**Metabolites detected in culture extracts of a Burkholderia strain carrying an empty expression vector**

Lasso peptides are ribosomally made, post-translationally modified peptides whose tail threads through a ring formed at the N-terminus, giving a knotted, very stable structure. To produce them from cloned gene clusters, researchers express the clusters in a host bacterium and compare the metabolites with those of the same host carrying only the vector. This is the empty-vector control: extracts of Burkholderia cultures analysed by untargeted liquid chromatography with tandem mass spectrometry, with compounds named by spectral library matching.

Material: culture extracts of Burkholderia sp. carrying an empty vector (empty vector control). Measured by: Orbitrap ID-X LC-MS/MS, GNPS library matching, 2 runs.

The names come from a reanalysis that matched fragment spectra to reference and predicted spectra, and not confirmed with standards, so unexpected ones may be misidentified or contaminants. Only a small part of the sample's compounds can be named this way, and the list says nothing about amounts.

  cyclo(Tyr-Pro): seen in 2 of 2 runs
  Lumichrome: seen in 2 of 2 runs
  Pantothenic acid: seen in 2 of 2 runs
  Phenylalanyl-tryptophan: seen in 2 of 2 runs
  Trp-Gly: seen in 2 of 2 runs
  Trp-Phe: seen in 2 of 2 runs
  Tyrosyl-proline: seen in 2 of 2 runs
  1-Acetyl-beta-carboline: seen in 1 of 2 runs
  Indolelactic acid: seen in 1 of 2 runs
  Riboflavin: seen in 1 of 2 runs
  Trp-Trp: seen in 1 of 2 runs

Several tryptophan-containing dipeptides, the diketopiperazine cyclo(Tyr-Pro) and its linear counterpart were identified, compounds that can come from the bacteria or from peptide-rich medium components. Lumichrome, a photodegradation product of riboflavin, was found alongside riboflavin. These are library-match identifications and were not confirmed with standards.